## Oryctolagus cuniculus Acyl-CoA thioesterase 8 (ACOT8) [G1T2S7]

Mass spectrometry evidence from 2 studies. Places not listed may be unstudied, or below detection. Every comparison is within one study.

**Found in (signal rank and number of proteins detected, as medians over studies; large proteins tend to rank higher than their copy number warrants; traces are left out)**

• liver | no. 530 of 1100 (1 study)
• liver (Oryctolagus cuniculus with Rabbit haemorrhagic disease virus) | no. 730 of 1200 (1 study)
• heart left ventricle | no. 2500 of 4300 (1 study)